Fatp1 (Fatty acid transport protein 1, isoform F) in Drosophila melanogaster

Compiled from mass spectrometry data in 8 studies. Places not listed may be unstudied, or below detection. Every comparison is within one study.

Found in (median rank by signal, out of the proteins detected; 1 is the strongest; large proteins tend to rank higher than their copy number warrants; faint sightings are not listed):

head [no. 800 of 5100 (2 studies, 690 to 920)]
whole body [no. 900 of 4300 (2 studies, 890 to 910)]
prepupa [no. 1700 of 6900 (1 study)]
larva [no. 1500 of 5100 (2 studies, 1300 to 1700)]
flight muscle [no. 1500 of 2200 (1 study)]
testis [no. 3000 of 5700 (1 study)]

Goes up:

heterozygous atg2 mutation vs mtDNA mutator alone, in whole third instar Drosophila melanogaster larvae: 1.6× (n=4)
heterozygous dilp1 mutation vs mtDNA mutator alone, in whole third instar Drosophila melanogaster larvae: 1.9× (n=4)

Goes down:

salm knockdown vs wild type, in indirect flight muscles of adult Drosophila melanogaster: 2.2× (n=2)

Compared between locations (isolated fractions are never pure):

jump muscle vs flight muscle, in Drosophila melanogaster: 2× lower (n=2)